HIDH – 2-hydroxyisoflavanone dehydratase in Glycine max

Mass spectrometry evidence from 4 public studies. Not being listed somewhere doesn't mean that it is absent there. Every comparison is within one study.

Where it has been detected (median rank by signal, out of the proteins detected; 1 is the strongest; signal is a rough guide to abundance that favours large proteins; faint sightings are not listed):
- seed: #810 of 3500 (1 study)
- leaf: #1300 of 7200 (1 study)
- alternative protein food: #1100 of 4300 (1 study)
- tofu: #680 of 1300 (1 study)